NAXD ATP-dependent (S)-NAD(P)H-hydrate dehydratase, Equus caballus

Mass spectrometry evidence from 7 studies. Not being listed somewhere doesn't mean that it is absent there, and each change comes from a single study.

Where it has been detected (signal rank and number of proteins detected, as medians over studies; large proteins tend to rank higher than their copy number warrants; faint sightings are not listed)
* right ventricle — #730 of 4600 (1 study)
* left ventricle — #720 of 3600 (2 studies, 690 to 760)
* left atrium — #670 of 3100 (3 studies, 540 to 880)
* right atrium — #830 of 3900 (2 studies, 760 to 890)
* endometrium — #1000 of 2000 (1 study)
* common digital extensor tendon — #1500 of 3800 (1 study)
* superficial digital flexor tendon — #1700 of 4600 (1 study)
* myofibroblasts — #1400 of 3200 (1 study)
* deep digital flexor tendon — #1700 of 3900 (1 study)
* articular cartilage — #1600 of 3000 (1 study)